Human M2a versus M1 macrophages embedded in a three-dimensional type I collagen gel

Blood-derived human macrophages were cultured inside a type I collagen gel and polarized either to M2a, an alternative state conventionally driven by interleukin-4 or interleukin-13, or to M1 with interferon gamma and lipopolysaccharide. Whole-cell proteins were compared by label-free mass spectrometry.

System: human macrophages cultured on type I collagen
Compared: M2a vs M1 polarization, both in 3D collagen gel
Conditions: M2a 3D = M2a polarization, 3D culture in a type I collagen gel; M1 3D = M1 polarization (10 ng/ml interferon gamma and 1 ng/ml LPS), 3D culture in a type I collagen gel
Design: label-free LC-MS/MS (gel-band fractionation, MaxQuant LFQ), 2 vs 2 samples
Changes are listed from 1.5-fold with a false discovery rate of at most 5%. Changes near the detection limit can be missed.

Of 2804 proteins tested, 12 were higher and 38 lower in “M2a 3D” than in “M1 3D”.

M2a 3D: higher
Gene	Protein name	Fold	Replicates agreeing
B2R6V9	Coagulation factor XIII A chain	24×	2/2
CD209	CD209 antigen	24×	2/2
ACP5	Tartrate-resistant acid phosphatase type 5	13×	2/2
FABP3	Fatty acid-binding protein, heart	13×	2/2
FN1	Fibronectin	13×	2/2
EVL	Ena/VASP-like protein	7.9×	2/2
FABP4	Fatty acid-binding protein, adipocyte	6.5×	2/2
HMOX1	Heme oxygenase 1	5.9×	2/2
TGM2	Protein-glutamine gamma-glutamyltransferase 2	5.2×	2/2
DENND4C	DENN domain-containing protein 4C	4.3×	2/2
ACOT1/ACOT2	Acyl-coenzyme A thioesterase 1	4.3×	2/2
CTSC	Dipeptidyl peptidase 1	4×	2/2

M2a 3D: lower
Gene name	Protein name	Fold	Replicates agreeing
GBP5	Guanylate-binding protein 5	430×	2/2
IDO1	Indoleamine 2,3-dioxygenase 1	390×	2/2
MX1	Interferon-induced GTP-binding protein Mx1	360×	2/2
Q5D1D5	Guanylate binding protein 1	94×	2/2
PSTPIP2	Proline-serine-threonine phosphatase-interacting protein 2	17×	2/2
OAS2	2'-5'-oligoadenylate synthase 2	14×	2/2
CD274	Programmed cell death 1 ligand 1	14×	2/2
OAS3	2'-5'-oligoadenylate synthase 3	13×	2/2
PLAUR	Urokinase plasminogen activator surface receptor	12×	2/2
PLSCR1	Phospholipid scramblase 1	10×	2/2
CD48	CD48 antigen	10×	2/2
SIGLEC10	Sialic acid-binding Ig-like lectin 10	10×	2/2
SERPINB2	Plasminogen activator inhibitor 2	9.7×	2/2
STAT1	Signal transducer and activator of transcription 1-alpha/beta	9.7×	2/2
PML	Protein PML	8×	2/2
TAP2	Antigen peptide transporter 2	7.7×	2/2
CD14	Monocyte differentiation antigen CD14	7.7×	2/2
NFKB2	Nuclear factor NF-kappa-B p100 subunit	7.6×	2/2
TAPBP	Tapasin	7.2×	2/2
SOD2	Superoxide dismutase [Mn], mitochondrial	6.3×	2/2
GIMAP5	GTPase IMAP family member 5	6.3×	2/2
VSIG4	V-set and immunoglobulin domain-containing protein 4	6.2×	2/2
DPYD	Dihydropyrimidine dehydrogenase [NADP(+)]	6.1×	2/2
ICAM1	Intercellular adhesion molecule 1	6×	2/2
NMES1	Normal mucosa of esophagus-specific gene 1 protein	5.8×	2/2
ITGAL	Integrin alpha-L	5.8×	2/2
WARS1	Tryptophan--tRNA ligase, cytoplasmic	5.7×	2/2
IFI35	Interferon-induced 35 kDa protein	5.2×	2/2
TNFAIP8	Tumor necrosis factor alpha-induced protein 8	5×	2/2
DOCK4	Dedicator of cytokinesis protein 4	4.7×	2/2
NCF1/NCF1C/NCF1B	Neutrophil cytosol factor 1	4.7×	2/2
HLA-B	HLA class I histocompatibility antigen, B alpha chain	4.4×	2/2
SAMD9	Sterile alpha motif domain-containing protein 9	4.2×	2/2
NDRG1	Protein NDRG1	3.9×	2/2
NAMPT	Nicotinamide phosphoribosyltransferase	3.7×	2/2
GK/GK3	Glycerol kinase	3.5×	2/2
IL4I1	L-amino-acid oxidase	3.3×	2/2
SERPINB9	Serpin B9	3×	2/2

Higher in M2a are factor XIII A, CD209, tartrate-resistant acid phosphatase, fatty acid-binding proteins 3 and 4, heme oxygenase 1 and transglutaminase 2. Lower are interferon-driven proteins of M1 cells such as GBP5, IDO1, MX1, OAS2, OAS3, STAT1, PD-L1 and the antigen-processing proteins TAP2 and tapasin. Only two donors were sampled, and the largest folds involve proteins barely detected in M2a cells.